== USP39 (Ubiquitin specific peptidase 39), Chlorocebus sabaeus ==

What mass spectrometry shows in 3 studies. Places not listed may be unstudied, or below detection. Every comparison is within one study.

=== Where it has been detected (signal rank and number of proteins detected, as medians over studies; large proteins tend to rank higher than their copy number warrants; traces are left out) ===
* COS-7 cells: #880 of 7900 (1 study)
* Vero E6 cells (Chlorocebus sabaeus with Severe acute respiratory syndrome coronavirus 2): #2200 of 5300 (2 studies, 1300 to 3100)
* Vero E6 cells: #3000 of 6100 (1 study)